# Kinesin family member 21A (KIF21A), Sus scrofa [A0A5G2RBR1]

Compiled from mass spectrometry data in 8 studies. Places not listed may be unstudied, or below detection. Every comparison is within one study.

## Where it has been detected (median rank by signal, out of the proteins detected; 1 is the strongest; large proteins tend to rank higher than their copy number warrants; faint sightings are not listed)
- cerebral cortex — #570 of 4600 (1 study)
- caudate nucleus — #680 of 5100 (1 study)
- pituitary gland — #1100 of 6400 (1 study)
- granulosa cells — #1900 of 4300 (1 study)
- pancreas — #2800 of 6500 (2 studies, 2700 to 2900)
- ileum — #2200 of 3300 (1 study)
- anterior pituitary cells — #3600 of 6400 (1 study)
- pancreatic ductal organoids — #4500 of 8300 (1 study)